**Prominin-2 (Prom2), Mus musculus**

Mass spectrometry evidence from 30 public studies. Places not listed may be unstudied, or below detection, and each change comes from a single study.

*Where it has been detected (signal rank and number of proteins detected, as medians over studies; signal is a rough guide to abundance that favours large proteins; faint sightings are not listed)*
• lacrimal gland: no. 59 of 1500 (1 study)
• submandibular gland: no. 250 of 3900 (1 study)
• sperm: no. 560 of 4200 (3 studies, 220 to 780)
• sublingual gland: no. 800 of 3900 (1 study)
• prostate: no. 910 of 3100 (2 studies)
• paw skin: no. 1400 of 6900 (2 studies, 1300 to 1500)
• saliva: no. 1300 of 2700 (1 study)
• pancreas: no. 2400 of 7400 (2 studies, 2300 to 2500)
• stomach: no. 2900 of 7700 (3 studies, 2700 to 3400)
• kidney: no. 2900 of 6300 (10 studies, middle half 2700 to 3500)
• LM3 cells: no. 3100 of 5800 (1 study)
• kidney tubules: no. 3400 of 6100 (2 studies, 2900 to 4000)
• glomerulus: no. 3600 of 6200 (2 studies, 1600 to 5700)
• liver: no. 6500 of 11000 (1 study)
• brain: no. 7100 of 11000 (1 study)

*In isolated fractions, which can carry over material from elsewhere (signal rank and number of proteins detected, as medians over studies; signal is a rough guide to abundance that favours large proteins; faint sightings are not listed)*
• adipocytes, extracellular vesicles: no. 510 of 1800 (1 study)

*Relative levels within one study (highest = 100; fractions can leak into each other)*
• kidney 100, liver 34, brain 27
• stomach 100, kidney 35
• paw skin 100
• fractions of 4T1 cells: small extracellular vesicles 100, 2800 g pellet 25, large extracellular vesicles 23, motile vesicles 17, down to blebbisomes 6

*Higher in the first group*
• 4 weeks vs 1 week of age [kidney of C57BL/6J mice]: quantified only in 4 weeks (n=10)
• hormone pellet (8 weeks) vs untreated [prostate tissue of mice]: 2.5× (n=7)

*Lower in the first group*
• cerulein-induced acute pancreatitis vs sham [pancreas of mice]: 2.2× (n=6)

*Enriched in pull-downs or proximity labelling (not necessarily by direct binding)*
• Advillin-Cre TurboID vs Cre-negative control, both given biotin water [streptavidin pull-downs from plantar paw skin of adult mice fed biotin water]: quantified only in TurboID peripheral terminals (n=9)

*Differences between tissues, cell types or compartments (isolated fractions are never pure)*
• MoVes vs small EVs [extracellular vesicles from mouse 4T1 breast cancer cells]: 5.3× lower (n=3)
• MoVes vs large EVs [extracellular vesicles from mouse 4T1 breast cancer cells]: 1.6× lower (n=3)
• kidney vs brain [Mus musculus]: 3.7× higher (n=2)